== P4HA2 – Prolyl 4-hydroxylase subunit alpha-2, Gallus gallus ==

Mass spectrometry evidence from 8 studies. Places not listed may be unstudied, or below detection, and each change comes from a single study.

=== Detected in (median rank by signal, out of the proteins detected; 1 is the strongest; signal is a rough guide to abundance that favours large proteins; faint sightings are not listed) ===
- embryonic fibroblasts; #110 of 2300 (1 study)
- DF-1 cells (Gallus gallus with Infectious bursal disease virus); #620 of 2900 (1 study)
- DF-1 cells; #630 of 2800 (1 study)
- skeletal muscle; #560 of 1000 (1 study)
- chondrogenic micromass culture; #2700 of 5900 (1 study)
- bursa of Fabricius (Gallus gallus with Reticuloendotheliosis virus); #3100 of 5600 (1 study)
- midbrain; #3400 of 5800 (1 study)
- DT40 cells; #3900 of 6100 (1 study)

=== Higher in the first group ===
- chondrogenic micromass cultures from chicken embryonic limb bud chondroprogenitor cells; day 15 vs day 1 of chondrogenic culture: 16-fold (n=3)
- chondrogenic micromass cultures from chicken embryonic limb bud chondroprogenitor cells; day 6 vs day 1 of chondrogenic culture: 4-fold (n=3)

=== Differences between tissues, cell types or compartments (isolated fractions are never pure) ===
- Gallus gallus embryo cells; migrasomes (collagen) vs cell body: 2-fold higher (n=3)